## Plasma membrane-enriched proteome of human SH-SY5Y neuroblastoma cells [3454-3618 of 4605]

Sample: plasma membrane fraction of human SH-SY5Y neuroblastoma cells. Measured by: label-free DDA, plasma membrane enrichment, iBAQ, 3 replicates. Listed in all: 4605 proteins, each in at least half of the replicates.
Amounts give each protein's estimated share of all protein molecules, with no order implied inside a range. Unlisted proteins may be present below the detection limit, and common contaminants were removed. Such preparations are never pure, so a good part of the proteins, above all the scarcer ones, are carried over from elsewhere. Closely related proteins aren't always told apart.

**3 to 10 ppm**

| symbol | protein |
| --- | --- |
| AAR2 | Protein AAR2 homolog |
| ABCD2 | ATP-binding cassette sub-family D member 2 |
| ACACA | Acetyl-CoA carboxylase 1 |
| ACADM | Medium-chain specific acyl-CoA dehydrogenase, mitochondrial |
| ACVR2B | Activin receptor type-2B |
| AKAP12 | A-kinase anchor protein 12 |
| AMPD2 | AMP deaminase 2 |
| ANAPC7 | Anaphase-promoting complex subunit 7 |
| ANKFY1 | Rabankyrin-5 |
| ANKRD50 | Ankyrin repeat domain-containing protein 50 |
| ANO10 | Anoctamin-10 |
| ANXA11 | Annexin A11 |
| APBA2 | Amyloid-beta A4 precursor protein-binding family A member 2 |
| ARL6 | ADP-ribosylation factor-like protein 6 |
| ASL | Argininosuccinate lyase |
| ATP8B2 | Phospholipid-transporting ATPase ID |
| AVL9 | Late secretory pathway protein AVL9 homolog |
| B3GALNT1 | UDP-GalNAc:beta-1,3-N-acetylgalactosaminyltransferase 1 |
| BID | BH3-interacting domain death agonist |
| BMS1 | Ribosome biogenesis protein BMS1 homolog |
| BNIP3 | BCL2/adenovirus E1B 19 kDa protein-interacting protein 3 |
| BNIP3L | BCL2/adenovirus E1B 19 kDa protein-interacting protein 3-like |
| BRCC3 | Lys-63-specific deubiquitinase BRCC36 |
| CAMKV | CaM kinase-like vesicle-associated protein |
| CAP2 | Adenylyl cyclase-associated protein 2 |
| CARM1 | Histone-arginine methyltransferase CARM1 |
| CDC23 | Cell division cycle protein 23 homolog |
| CNOT11 | CCR4-NOT transcription complex subunit 11 |
| COG5 | Conserved oligomeric Golgi complex subunit 5 |
| COL2A1 | Collagen alpha-1(II) chain |
| COMMD1 | COMM domain-containing protein 1 |
| CPSF7 | Cleavage and polyadenylation specificity factor subunit 7 |
| CUL2 | Cullin-2 |
| CYFIP2 | Cytoplasmic FMR1-interacting protein 2 |
| DAB2IP | Disabled homolog 2-interacting protein |
| DBT | Lipoamide acyltransferase component of branched-chain alpha-keto acid dehydrogenase complex, mitochondrial |
| DDX24 | ATP-dependent RNA helicase DDX24 |
| DDX50 | ATP-dependent RNA helicase DDX50 |
| DIMT1 | Dimethyladenosine transferase |
| DMAC2 | Distal membrane-arm assembly complex protein 2 |
| DNAJC16 | DnaJ homolog subfamily C member 16 |
| ECPAS | Proteasome adapter and scaffold protein ECM29 |
| EDEM3 | ER degradation-enhancing alpha-mannosidase-like protein 3 |
| EI24 | Etoposide-induced protein 2.4 homolog |
| ELMO2 | Engulfment and cell motility protein 2 |
| EOGT | EGF domain-specific O-linked N-acetylglucosamine transferase |
| EPS15 | Epidermal growth factor receptor substrate 15 |
| EPS15L1 | Epidermal growth factor receptor substrate 15-like 1 |
| F3 | Tissue factor |
| FAM210B | Protein FAM210B, mitochondrial |
| FAM219B | Protein FAM219B |
| FAM98A | Protein FAM98A |
| FMN1 | Formin-1 |
| FNBP1L | Formin-binding protein 1-like |
| FNDC3B | Fibronectin type III domain-containing protein 3B |
| FRMD6 | FERM domain-containing protein 6 |
| GGCX | Vitamin K-dependent gamma-carboxylase |
| GPR180 | Integral membrane protein GPR180 |
| GUSB | Beta-glucuronidase |
| HDHD2 | Haloacid dehalogenase-like hydrolase domain-containing protein 2 |
| HEATR1 | HEAT repeat-containing protein 1 |
| HEBP1 | Heme-binding protein 1 |
| HPF1 | Histone PARylation factor 1 |
| IDE | Insulin-degrading enzyme |
| INPP5K | Inositol polyphosphate 5-phosphatase K |
| IPO11 | Importin-11 |
| ITCH | E3 ubiquitin-protein ligase Itchy homolog |
| KIF11 | Kinesin-like protein KIF11 |
| KYAT3 | Kynurenine--oxoglutarate transaminase 3 |
| LRRFIP1 | Leucine-rich repeat flightless-interacting protein 1 |
| LSM14A | Protein LSM14 homolog A |
| MAN2A2 | Alpha-mannosidase 2x |
| MAPK8 | Mitogen-activated protein kinase 8 |
| MCRIP1 | Mapk-regulated corepressor-interacting protein 1 |
| MED4 | Mediator of RNA polymerase II transcription subunit 4 |
| MIB1 | E3 ubiquitin-protein ligase MIB1 |
| MPHOSPH10 | U3 small nucleolar ribonucleoprotein protein MPP10 |
| MRPL15 | Large ribosomal subunit protein uL15m |
| MRPS18B | Small ribosomal subunit protein mS40 |
| MRPS26 | Small ribosomal subunit protein mS26 |
| MRPS31 | Small ribosomal subunit protein mS31 |
| MRPS33 | Small ribosomal subunit protein mS33 |
| MRPS34 | Small ribosomal subunit protein mS34 |
| MRS2 | Magnesium transporter MRS2 homolog, mitochondrial |
| MTCH1 | Mitochondrial carrier homolog 1 |
| NEDD4 | E3 ubiquitin-protein ligase NEDD4 |
| NEU3 | Sialidase-3 |
| NUBP1 | Cytosolic Fe-S cluster assembly factor NUBP1 |
| NUCKS1 | Nuclear ubiquitous casein and cyclin-dependent kinase substrate 1 |
| NUDT19 | Acyl-coenzyme A diphosphatase NUDT19 |
| NUP210 | Nuclear pore membrane glycoprotein 210 |
| NUP37 | Nucleoporin Nup37 |
| NUP88 | Nuclear pore complex protein Nup88 |
| OSBP | Oxysterol-binding protein 1 |
| PACSIN2 | Protein kinase C and casein kinase substrate in neurons protein 2 |
| PAG1 | Phosphoprotein associated with glycosphingolipid-enriched microdomains 1 |
| PDCL3 | Phosducin-like protein 3 |
| PDE10A | cAMP and cAMP-inhibited cGMP 3',5'-cyclic phosphodiesterase 10A |
| PDE3B | cGMP-inhibited 3',5'-cyclic phosphodiesterase 3B |
| PDLIM5 | PDZ and LIM domain protein 5 |
| PIGG | GPI ethanolamine phosphate transferase 2, catalytic subunit |
| PIGQ | Phosphatidylinositol N-acetylglucosaminyltransferase subunit Q |
| PIP5K1A | Phosphatidylinositol 4-phosphate 5-kinase type-1 alpha |
| PLEKHH3 | Pleckstrin homology domain-containing family H member 3 |
| PLK1 | Serine/threonine-protein kinase PLK1 |
| PLPP1 | Phospholipid phosphatase 1 |
| POFUT2 | GDP-fucose protein O-fucosyltransferase 2 |
| POLR1D | DNA-directed RNA polymerases I and III subunit RPAC2 |
| POLR2G | DNA-directed RNA polymerase II subunit RPB7 |
| POP1 | Ribonucleases P/MRP protein subunit POP1 |
| PPIL3 | Peptidyl-prolyl cis-trans isomerase-like 3 |
| PPP1R16B | Protein phosphatase 1 regulatory inhibitor subunit 16B |
| PPP4R1 | Serine/threonine-protein phosphatase 4 regulatory subunit 1 |
| PTPN23 | Tyrosine-protein phosphatase non-receptor type 23 |
| PTPRS | Receptor-type tyrosine-protein phosphatase S |
| RALGAPB | Ral GTPase-activating protein subunit beta |
| RASSF2 | Ras association domain-containing protein 2 |
| RB1 | Retinoblastoma-associated protein |
| RB1CC1 | RB1-inducible coiled-coil protein 1 |
| RMND1 | Required for meiotic nuclear division protein 1 homolog |
| RNF112 | RING finger protein 112 |
| RNF114 | E3 ubiquitin-protein ligase RNF114 |
| RPAP3 | RNA polymerase II-associated protein 3 |
| RRP9 | U3 small nucleolar RNA-interacting protein 2 |
| RTCA | RNA 3'-terminal phosphate cyclase |
| SCFD2 | Sec1 family domain-containing protein 2 |
| SCN9A | Sodium channel protein type 9 subunit alpha |
| SKIC2 | Superkiller complex protein 2 |
| SKIC3 | Superkiller complex protein 3 |
| SLC26A11 | Sodium-independent sulfate anion transporter |
| SLC66A2 | Solute carrier family 66 member 2 |
| SMIM7 | Small integral membrane protein 7 |
| SNCA | Alpha-synuclein |
| SON | Protein SON |
| SRGAP3 | SLIT-ROBO Rho GTPase-activating protein 3 |
| ST3GAL2 | CMP-N-acetylneuraminate-beta-galactosamide-alpha-2,3-sialyltransferase 2 |
| ST3GAL6 | Type 2 lactosamine alpha-2,3-sialyltransferase |
| STK16 | Serine/threonine-protein kinase 16 |
| STK24 | Serine/threonine-protein kinase 24 |
| STOML1 | Stomatin-like protein 1 |
| SUCLA2 | Succinate--CoA ligase [ADP-forming] subunit beta, mitochondrial |
| SUCLG2 | Succinate--CoA ligase [GDP-forming] subunit beta, mitochondrial |
| SUN1 | SUN domain-containing protein 1 |
| TFAP2A/TFAP2E/TFAP2B/… | Transcription factor AP-2-alpha |
| TFB2M | Dimethyladenosine transferase 2, mitochondrial |
| THBS1 | Thrombospondin-1 |
| THBS3 | Thrombospondin-3 |
| THOC6 | THO complex subunit 6 |
| TIMM10B | Mitochondrial import inner membrane translocase subunit Tim10 B |
| TMEM201 | Transmembrane protein 201 |
| TMEM39A | Transmembrane protein 39A |
| TPCN1 | Two pore channel protein 1 |
| TRAPPC6B | Trafficking protein particle complex subunit 6B |
| UBXN6 | UBX domain-containing protein 6 |
| UCHL3 | Ubiquitin carboxyl-terminal hydrolase isozyme L3 |
| UPF3B | Regulator of nonsense transcripts 3B |
| USP33 | Ubiquitin carboxyl-terminal hydrolase 33 |
| VPS33B | Vacuolar protein sorting-associated protein 33B |
| VPS36 | Vacuolar protein-sorting-associated protein 36 |
| VPS50 | Syndetin |
| WASHC5 | WASH complex subunit 5 |
| WASL | Actin nucleation-promoting factor WASL |
| WDR11 | WD repeat-containing protein 11 |
| YTHDF1 | YTH domain-containing family protein 1 |
| ZNRD2 | Protein ZNRD2 |